## Proteome of sorted CAR+ CD4+ T cells from anti-BCMA CAR-T infusion products of short-term responders in relapsed multiple myeloma (human) (1 to 392 of 5102)

ARI0002h is an autologous CAR-T product in which a patient's T cells are engineered to express a chimeric antigen receptor against BCMA, a surface protein on myeloma plasma cells, and then expanded in culture before infusion. CAR-positive CD4+ helper T cells were sorted from the infusion products of patients whose disease progressed within a year, and their total proteins were measured by label-free mass spectrometry.

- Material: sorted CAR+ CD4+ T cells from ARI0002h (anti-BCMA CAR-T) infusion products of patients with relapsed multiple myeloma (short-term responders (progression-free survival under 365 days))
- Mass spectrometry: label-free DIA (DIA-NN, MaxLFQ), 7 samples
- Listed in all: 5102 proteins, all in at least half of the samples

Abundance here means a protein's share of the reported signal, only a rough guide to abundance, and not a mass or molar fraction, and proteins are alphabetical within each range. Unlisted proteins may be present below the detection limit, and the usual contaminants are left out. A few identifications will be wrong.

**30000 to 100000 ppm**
- Actin, cytoplasmic 2 (ACTG1)
- Histone H2B type 1-D (H2BC5)
- Histone H3.3 (H3-3A)
- Histone H3-7 (H3-7)
- Histone H4 (H4C1)

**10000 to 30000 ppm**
- Histone H2AX (H2AX)
- Vimentin (VIM)

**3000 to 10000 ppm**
- Cofilin-1 (CFL1)
- Coronin-1A (CORO1A)
- Alpha-enolase (ENO1)
- Histone H1.2 (H1-2)
- Histone H1.5 (H1-5)
- HLA class I histocompatibility antigen, A alpha chain (HLA-A)
- Heterogeneous nuclear ribonucleoproteins A2/B1 (HNRNPA2B1)
- Heat shock protein HSP 90-alpha (HSP90AA1)
- Heat shock protein HSP 90-beta (HSP90AB1)
- Heat shock cognate 71 kDa protein (HSPA8)
- Plastin-2 (LCP1)
- L-lactate dehydrogenase A chain (LDHA)
- L-lactate dehydrogenase B chain (LDHB)
- Nucleophosmin (NPM1)
- Pyruvate kinase PKM (PKM)
- Peptidyl-prolyl cis-trans isomerase A (PPIA)
- Ubiquitin-ribosomal protein eS31 fusion protein (RPS27A)
- Protein S100-A6 (S100A6)
- ADP/ATP translocase 2 (SLC25A5)
- Tubulin beta-2A chain (TUBB2A)
- Tubulin beta-4B chain (TUBB4B)

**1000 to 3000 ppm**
- Very long-chain specific acyl-CoA dehydrogenase, mitochondrial (ACADVL)
- Actin-related protein 3 (ACTR3)
- Fructose-bisphosphate aldolase A (ALDOA)
- Arachidonate 5-lipoxygenase-activating protein (ALOX5AP)
- Annexin A2 (ANXA2)
- Annexin A5 (ANXA5)
- Annexin A6 (ANXA6)
- Rho GDP-dissociation inhibitor 1 (ARHGDIA)
- PRA1 family protein 3 (ARL6IP5)
- ATP synthase F(1) complex subunit alpha, mitochondrial (ATP5F1A)
- ATP synthase F(1) complex subunit beta, mitochondrial (ATP5F1B)
- ATP synthase peripheral stalk subunit b, mitochondrial (ATP5PB)
- Calreticulin (CALR)
- Calnexin (CANX)
- Chloride intracellular channel protein 1 (CLIC1)
- Coactosin-like protein (COTL1)
- Citrate synthase, mitochondrial (CS)
- Dipeptidyl peptidase 4 (DPP4)
- Elongation factor 2 (EEF2)
- Filamin-A (FLNA)
- Glyceraldehyde-3-phosphate dehydrogenase (GAPDH)
- Guanine nucleotide-binding protein G(i) subunit alpha-2 (GNAI2)
- Glucose-6-phosphate isomerase (GPI)
- Granzyme A (GZMA)
- Histone H1.3 (H1-3)
- Histone H2A.Z (H2AZ1/H2AZ2)
- Histone H2B type 3-B (H2BC26)
- HLA class I histocompatibility antigen, C alpha chain (HLA-C)
- Heterogeneous nuclear ribonucleoprotein A1 (HNRNPA1)
- Heterogeneous nuclear ribonucleoprotein D0 (HNRNPD)
- Heterogeneous nuclear ribonucleoprotein M (HNRNPM)
- Endoplasmin (HSP90B1)
- Endoplasmic reticulum chaperone BiP (HSPA5)
- Stress-70 protein, mitochondrial (HSPA9)
- 60 kDa heat shock protein, mitochondrial (HSPD1)
- 10 kDa heat shock protein, mitochondrial (HSPE1)
- Isocitrate dehydrogenase [NADP], mitochondrial (IDH2)
- Lamin-B1 (LMNB1)
- Malate dehydrogenase, mitochondrial (MDH2)
- [F-actin]-monooxygenase MICAL2 (MICAL2)
- Moesin (MSN)
- Cytochrome c oxidase subunit 2 (MT-CO2)
- Myosin-9 (MYH9)
- Non-POU domain-containing octamer-binding protein (NONO)
- Protein disulfide-isomerase (P4HB)
- Poly(rC)-binding protein 1 (PCBP1)
- Proliferating cell nuclear antigen (PCNA)
- Protein disulfide-isomerase A3 (PDIA3)
- Protein disulfide-isomerase A6 (PDIA6)
- Phosphoglycerate mutase 1 (PGAM1)
- Phosphoglycerate kinase 1 (PGK1)
- Peptidyl-prolyl cis-trans isomerase B (PPIB)
- Peroxiredoxin-1 (PRDX1)
- Thioredoxin-dependent peroxide reductase, mitochondrial (PRDX3)
- Proteasome activator complex subunit 2 (PSME2)
- Prothymosin alpha (PTMA)
- Ras-related protein Rab-11B (RAB11B)
- Ras-related C3 botulinum toxin substrate 2 (RAC2)
- GTP-binding nuclear protein Ran (RAN)
- Large ribosomal subunit protein uL1 (RPL10A)
- Large ribosomal subunit protein uL5 (RPL11)
- Small ribosomal subunit protein uS13 (RPS18)
- Small ribosomal subunit protein eS19 (RPS19)
- Small ribosomal subunit protein uS5 (RPS2)
- Small ribosomal subunit protein uS3 (RPS3)
- Small ribosomal subunit protein eS1 (RPS3A)
- Small ribosomal subunit protein eS4, X isoform (RPS4X)
- Small ribosomal subunit protein uS2B (RPSA2/RPSA)
- Protein S100-A11 (S100A11)
- Protein S100-A4 (S100A4)
- Serine hydroxymethyltransferase, mitochondrial (SHMT2)
- Solute carrier family 25 member 3 (SLC25A3)
- Spectrin beta chain, non-erythrocytic 1 (SPTBN1)
- Sulfide:quinone oxidoreductase, mitochondrial (SQOR)
- Signal transducer and activator of transcription 1-alpha/beta (STAT1)
- Transgelin-2 (TAGLN2)
- Transaldolase (TALDO1)
- Tapasin (TAPBP)
- Transketolase (TKT)
- Triosephosphate isomerase (TPI1)
- Tubulin alpha-1B chain (TUBA1B)
- X-ray repair cross-complementing protein 6 (XRCC6)
- 14-3-3 protein beta/alpha (YWHAB)
- 14-3-3 protein epsilon (YWHAE)
- 14-3-3 protein theta (YWHAQ)

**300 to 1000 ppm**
- 3-ketoacyl-CoA thiolase, mitochondrial (ACAA2)
- Acetyl-CoA acetyltransferase, cytosolic (ACAT2)
- ATP-citrate synthase (ACLY)
- Alpha-actinin-4 (ACTN4)
- Actin-related protein 2 (ACTR2)
- Adenylate kinase 2, mitochondrial (AK2)
- Annexin A1 (ANXA1)
- Annexin A7 (ANXA7)
- DNA repair nuclease/redox regulator APEX1 (APEX1)
- Adenine phosphoribosyltransferase (APRT)
- ADP-ribosylation factor 3 (ARF3/ARF1)
- ADP-ribosylation factor 5 (ARF5)
- Rho GDP-dissociation inhibitor 2 (ARHGDIB)
- Actin-related protein 2/3 complex subunit 1B (ARPC1B)
- Actin-related protein 2/3 complex subunit 2 (ARPC2)
- Actin-related protein 2/3 complex subunit 3 (ARPC3)
- Actin-related protein 2/3 complex subunit 4 (ARPC4)
- ATP synthase F(1) complex subunit gamma, mitochondrial (ATP5F1C)
- ATP synthase F(0) complex subunit e, mitochondrial (ATP5ME)
- ATP synthase F(0) complex subunit g, mitochondrial (ATP5MG)
- ATP synthase peripheral stalk subunit OSCP, mitochondrial (ATP5PO)
- Beta-2-microglobulin (B2M)
- Apoptosis regulator BAX (BAX)
- Adenylyl cyclase-associated protein 1 (CAP1)
- F-actin-capping protein subunit alpha-1 (CAPZA1)
- F-actin-capping protein subunit beta (CAPZB)
- Caspase-3 (CASP3)
- T-complex protein 1 subunit beta (CCT2)
- T-complex protein 1 subunit gamma (CCT3)
- T-complex protein 1 subunit delta (CCT4)
- T-complex protein 1 subunit epsilon (CCT5)
- T-complex protein 1 subunit zeta (CCT6A)
- T-complex protein 1 subunit eta (CCT7)
- T-complex protein 1 subunit theta (CCT8)
- HLA class II histocompatibility antigen gamma chain (CD74)
- Hsp90 co-chaperone Cdc37 (CDC37)
- Cell division control protein 42 homolog (CDC42)
- Clathrin heavy chain 1 (CLTC)
- Cytochrome c oxidase subunit 4 isoform 1, mitochondrial (COX4I1)
- Cytochrome c oxidase subunit 6C (COX6C)
- Cysteine-rich protein 1 (CRIP1)
- Cathepsin D (CTSD)
- Dolichyl-diphosphooligosaccharide--protein glycosyltransferase subunit DAD1 (DAD1)
- DNA damage-binding protein 1 (DDB1)
- Dolichyl-diphosphooligosaccharide--protein glycosyltransferase 48 kDa subunit (DDOST)
- ATP-dependent RNA helicase DDX39A (DDX39A)
- Probable ATP-dependent RNA helicase DDX5 (DDX5)
- 7-dehydrocholesterol reductase (DHCR7)
- ATP-dependent RNA helicase A (DHX9)
- Dihydrolipoyl dehydrogenase, mitochondrial (DLD)
- Deoxyuridine 5'-triphosphate nucleotidohydrolase, mitochondrial (DUT)
- 3-beta-hydroxysteroid-Delta(8),Delta(7)-isomerase (EBP)
- Delta(3,5)-Delta(2,4)-dienoyl-CoA isomerase, mitochondrial (ECH1)
- Elongation factor 1-gamma (EEF1G)
- 116 kDa U5 small nuclear ribonucleoprotein component (EFTUD2)
- Eukaryotic translation initiation factor 2 subunit 1 (EIF2S1)
- Eukaryotic initiation factor 4A-I (EIF4A1)
- Eukaryotic initiation factor 4A-III (EIF4A3)
- Eukaryotic translation initiation factor 5A-1 (EIF5A)
- ELAV-like protein 1 (ELAVL1)
- Emerin (EMD)
- Enhancer of rudimentary homolog (ERH)
- ERO1-like protein alpha (ERO1A)
- Endoplasmic reticulum resident protein 29 (ERP29)
- Endoplasmic reticulum resident protein 44 (ERP44)
- Extended synaptotagmin-1 (ESYT1)
- Ezrin (EZR)
- Fatty acid-binding protein 5 (FABP5)
- rRNA 2'-O-methyltransferase fibrillarin (FBL)
- Squalene synthase (FDFT1)
- Farnesyl pyrophosphate synthase (FDPS)
- Fermitin family homolog 3 (FERMT3)
- Glucose-6-phosphate 1-dehydrogenase (G6PD)
- Neutral alpha-glucosidase AB (GANAB)
- Glycine--tRNA ligase (GARS1)
- Rab GDP dissociation inhibitor beta (GDI2)
- Glutamate dehydrogenase 1, mitochondrial (GLUD1)
- Glia maturation factor gamma (GMFG)
- Guanine nucleotide-binding protein G(I)/G(S)/G(T) subunit beta-2 (GNB2)
- Guanine nucleotide-binding protein G(I)/G(S)/G(O) subunit gamma-2 (GNG2)
- Guanine nucleotide-binding protein G(I)/G(S)/G(O) subunit gamma-5 (GNG5)
- Aspartate aminotransferase, mitochondrial (GOT2)
- Glutathione S-transferase kappa 1 (GSTK1)
- Glutathione S-transferase omega-1 (GSTO1)
- Glutathione S-transferase P (GSTP1)
- Histone H1.4 (H1-4)
- Histone H2A type 2-B (H2AC21)
- Trifunctional enzyme subunit beta, mitochondrial (HADHB)
- Adenosine 5'-monophosphoramidase HINT1 (HINT1)
- Hexokinase-1 (HK1)
- HLA class I histocompatibility antigen, B alpha chain (HLA-B)
- HLA class II histocompatibility antigen, DP alpha 1 chain (HLA-DPA1)
- HLA class II histocompatibility antigen, DQ beta 1 chain (HLA-DQB1)
- HLA class II histocompatibility antigen, DR alpha chain (HLA-DRA)
- Signal peptide peptidase (HM13)
- High mobility group protein B1 (HMGB1)
- High mobility group protein B2 (HMGB2)
- High mobility group protein B3 (HMGB3)
- Hydroxymethylglutaryl-CoA synthase, cytoplasmic (HMGCS1)
- Heme oxygenase 2 (HMOX2)
- Heterogeneous nuclear ribonucleoprotein A3 (HNRNPA3)
- Heterogeneous nuclear ribonucleoproteins C1/C2 (HNRNPC)
- Heterogeneous nuclear ribonucleoprotein F (HNRNPF)
- Heterogeneous nuclear ribonucleoprotein H (HNRNPH1)
- Heterogeneous nuclear ribonucleoprotein H3 (HNRNPH3)
- Heterogeneous nuclear ribonucleoprotein K (HNRNPK)
- Heterogeneous nuclear ribonucleoprotein L (HNRNPL)
- Heterogeneous nuclear ribonucleoprotein U (HNRNPU)
- Very-long-chain 3-oxoacyl-CoA reductase (HSD17B12)
- Heat shock 70 kDa protein 1A (HSPA1A/HSPA1B)
- Isocitrate dehydrogenase [NAD] subunit alpha, mitochondrial (IDH3A)
- Interleukin enhancer-binding factor 2 (ILF2)
- MICOS complex subunit MIC60 (IMMT)
- Inosine-5'-monophosphate dehydrogenase 2 (IMPDH2)
- Integrin alpha-L (ITGAL)
- Integrin beta-2 (ITGB2)
- Kinesin-like protein KIF2A (KIF2A)
- Importin subunit beta-1 (KPNB1)
- Lysosome-associated membrane glycoprotein 1 (LAMP1)
- Cytosol aminopeptidase (LAP3)
- Delta(14)-sterol reductase LBR (LBR)
- Tyrosine-protein kinase Lck (LCK)
- Galectin-1 (LGALS1)
- Protein ERGIC-53 (LMAN1)
- Vesicular integral-membrane protein VIP36 (LMAN2)
- Prelamin-A/C (LMNA)
- Matrin-3 (MATR3)
- DNA replication licensing factor MCM6 (MCM6)
- Malate dehydrogenase, cytoplasmic (MDH1)
- NAD-dependent malic enzyme, mitochondrial (ME2)
- Mannose-P-dolichol utilization defect 1 protein (MPDU1)
- Unconventional myosin-Ig (MYO1G)
- Nucleolin (NCL)
- Cytochrome c oxidase subunit NDUFA4 (NDUFA4)
- NADH dehydrogenase [ubiquinone] 1 beta subcomplex subunit 11, mitochondrial (NDUFB11)
- Nucleoside diphosphate kinase B (NME2)
- 2-oxoglutarate dehydrogenase complex component E1 (OGDH)
- Proliferation-associated protein 2G4 (PA2G4)
- Bifunctional phosphoribosylaminoimidazole carboxylase/phosphoribosylaminoimidazole succinocarboxamide synthetase (PAICS)
- Parkinson disease protein 7 (PARK7)
- Poly [ADP-ribose] polymerase 1 (PARP1)
- Protein disulfide-isomerase A4 (PDIA4)
- Phosphatidylethanolamine-binding protein 1 (PEBP1)
- ATP-dependent 6-phosphofructokinase, platelet type (PFKP)
- Profilin-1 (PFN1)
- 6-phosphogluconate dehydrogenase, decarboxylating (PGD)
- Prohibitin 1 (PHB1)
- Prohibitin-2 (PHB2)
- D-3-phosphoglycerate dehydrogenase (PHGDH)
- 5-phosphohydroxy-L-lysine phospho-lyase (PHYKPL)
- Plectin (PLEC)
- Proteolipid protein 2 (PLP2)
- Peroxiredoxin-2 (PRDX2)
- Peroxiredoxin-6 (PRDX6)
- Glucosidase 2 subunit beta (PRKCSH)
- Pre-mRNA-processing factor 19 (PRPF19)
- Proteasome subunit alpha type-1 (PSMA1)
- Proteasome subunit alpha type-2 (PSMA2)
- Proteasome subunit alpha type-4 (PSMA4)
- Proteasome subunit alpha type-6 (PSMA6)
- Proteasome subunit alpha type-7 (PSMA7)
- Proteasome subunit beta type-1 (PSMB1)
- Proteasome activator complex subunit 1 (PSME1)
- Polypyrimidine tract-binding protein 1 (PTBP1)
- Receptor-type tyrosine-protein phosphatase C (PTPRC)
- Protein tyrosine phosphatase receptor type C-associated protein (PTPRCAP)
- Ras-related protein Rab-10 (RAB10)
- Ras-related protein Rab-1A (RAB1A)
- Ras-related protein Rab-5C (RAB5C)
- Ras-related protein Rab-7a (RAB7A)
- Small ribosomal subunit protein RACK1 (RACK1)
- RNA-binding protein Raly (RALY)
- Ran-specific GTPase-activating protein (RANBP1)
- Ras-related protein Rap-1A (RAP1A)
- Histone-binding protein RBBP4 (RBBP4)
- RNA-binding motif protein, X chromosome (RBMX)
- Transforming protein RhoA (RHOA)
- Large ribosomal subunit protein uL16 (RPL10)
- Large ribosomal subunit protein uL11 (RPL12)
- Large ribosomal subunit protein uL13 (RPL13A)
- Large ribosomal subunit protein eL15 (RPL15)
- Large ribosomal subunit protein uL22 (RPL17)
- Large ribosomal subunit protein eL18 (RPL18)
- Large ribosomal subunit protein eL20 (RPL18A)
- Large ribosomal subunit protein eL19 (RPL19)
- Large ribosomal subunit protein eL22 (RPL22)
- Large ribosomal subunit protein uL14 (RPL23)
- Large ribosomal subunit protein uL23 (RPL23A)
- Large ribosomal subunit protein uL24 (RPL26)
- Large ribosomal subunit protein eL27 (RPL27)
- Large ribosomal subunit protein uL15 (RPL27A)
- Large ribosomal subunit protein eL28 (RPL28)
- Large ribosomal subunit protein uL3 (RPL3)
- Large ribosomal subunit protein eL30 (RPL30)
- Large ribosomal subunit protein eL31 (RPL31)
- Large ribosomal subunit protein eL34 (RPL34)
- Large ribosomal subunit protein eL33 (RPL35A)
- Large ribosomal subunit protein eL36 (RPL36)
- Large ribosomal subunit protein uL18 (RPL5)
- Large ribosomal subunit protein uL30 (RPL7)
- Large ribosomal subunit protein eL8 (RPL7A)
- Large ribosomal subunit protein uL2 (RPL8)
- Large ribosomal subunit protein uL10 (RPLP0)
- Dolichyl-diphosphooligosaccharide--protein glycosyltransferase subunit 1 (RPN1)
- Dolichyl-diphosphooligosaccharide--protein glycosyltransferase subunit 2 (RPN2)
- Small ribosomal subunit protein uS17 (RPS11)
- Small ribosomal subunit protein uS15 (RPS13)
- Small ribosomal subunit protein uS11 (RPS14)
- Small ribosomal subunit protein uS8 (RPS15A)
- Small ribosomal subunit protein uS9 (RPS16)
- Small ribosomal subunit protein uS10 (RPS20)
- Small ribosomal subunit protein eS25 (RPS25)
- Small ribosomal subunit protein eS26 (RPS26)
- Small ribosomal subunit protein eS27 (RPS27)
- Small ribosomal subunit protein eS28 (RPS28)
- Small ribosomal subunit protein uS7 (RPS5)
- Small ribosomal subunit protein eS6 (RPS6)
- Small ribosomal subunit protein eS7 (RPS7)
- Small ribosomal subunit protein eS8 (RPS8)
- Small ribosomal subunit protein uS4 (RPS9)
- Deoxynucleoside triphosphate triphosphohydrolase SAMHD1 (SAMHD1)
- Succinate dehydrogenase [ubiquinone] flavoprotein subunit, mitochondrial (SDHA)
- Vesicle-trafficking protein SEC22b (SEC22B)
- Protein transport protein Sec61 subunit alpha isoform 1 (SEC61A1)
- Protein transport protein Sec61 subunit beta (SEC61B)
- Protein SET (SET)
- Splicing factor 3A subunit 3 (SF3A3)
- 14-3-3 protein sigma (SFN)
- Sideroflexin-1 (SFXN1)
- SH3 domain-binding glutamic acid-rich-like protein 3 (SH3BGRL3)
- Tricarboxylate transport protein, mitochondrial (SLC25A1)
- Solute carrier family 2, facilitated glucose transporter member 3 (SLC2A3)
- Amino acid transporter heavy chain SLC3A2 (SLC3A2)
- Staphylococcal nuclease domain-containing protein 1 (SND1)
- Small nuclear ribonucleoprotein Sm D2 (SNRPD2)
- Small nuclear ribonucleoprotein Sm D3 (SNRPD3)
- Small nuclear ribonucleoprotein E (SNRPE)
- NHP2-like protein 1 (SNU13)
- Signal peptidase complex subunit 2 (SPCS2)
- Signal peptidase complex subunit 3 (SPCS3)
- Serine/arginine-rich splicing factor 1 (SRSF1)
- Serine/arginine-rich splicing factor 2 (SRSF2)
- Serine/arginine-rich splicing factor 3 (SRSF3)
- Serine/arginine-rich splicing factor 6 (SRSF6)
- Single-stranded DNA-binding protein, mitochondrial (SSBP1)
- Translocon-associated protein subunit alpha (SSR1)
- Stress-induced-phosphoprotein 1 (STIP1)
- Stomatin-like protein 2, mitochondrial (STOML2)
- Activated RNA polymerase II transcriptional coactivator p15 (SUB1)
- Small ubiquitin-related modifier 2 (SUMO2)
- Synaptogyrin-2 (SYNGR2)
- Antigen peptide transporter 1 (TAP1)
- Antigen peptide transporter 2 (TAP2)
- T-complex protein 1 subunit alpha (TCP1)
- Very-long-chain enoyl-CoA reductase (TECR)
- Transferrin receptor protein 1 (TFRC)
- Transmembrane emp24 domain-containing protein 10 (TMED10)
- Lamina-associated polypeptide 2, isoforms beta/gamma (TMPO)
- Thioredoxin-related transmembrane protein 1 (TMX1)
- Transcription intermediary factor 1-beta (TRIM28)
- CCA tRNA nucleotidyltransferase 1, mitochondrial (TRNT1)
- Translocator protein (TSPO)
- Elongation factor Tu, mitochondrial (TUFM)
- Thioredoxin (TXN)
- Ubiquitin-like modifier-activating enzyme 1 (UBA1)
- Ubiquitin-conjugating enzyme E2 L3 (UBE2L3)
- Ubiquitin-conjugating enzyme E2 N (UBE2N)
- Ubiquitin-conjugating enzyme E2 variant 2 (UBE2V2)
- Cytochrome b-c1 complex subunit 1, mitochondrial (UQCRC1)
- Ubiquitin carboxyl-terminal hydrolase 9X (USP9X)
- Vesicle-associated membrane protein-associated protein A (VAPA)
- Transitional endoplasmic reticulum ATPase (VCP)
- Non-selective voltage-gated ion channel VDAC1 (VDAC1)
- Non-selective voltage-gated ion channel VDAC2 (VDAC2)
- Tryptophan--tRNA ligase, cytoplasmic (WARS1)
- WD repeat-containing protein 1 (WDR1)
- X-ray repair cross-complementing protein 5 (XRCC5)
- Y-box-binding protein 1 (YBX1)
- 14-3-3 protein gamma (YWHAG)

Actin and core histones dominate, followed by vimentin, glycolytic enzymes (alpha-enolase, lactate dehydrogenase A and B, pyruvate kinase, GAPDH, aldolase A, phosphoglycerate kinase 1) and chaperones, a pattern typical of proliferating cultured lymphocytes. Dipeptidyl peptidase 4 (CD26), a surface marker enriched on helper T cells, and the S100-A4 and S100-A6 proteins associated with effector and memory T cells rank prominently.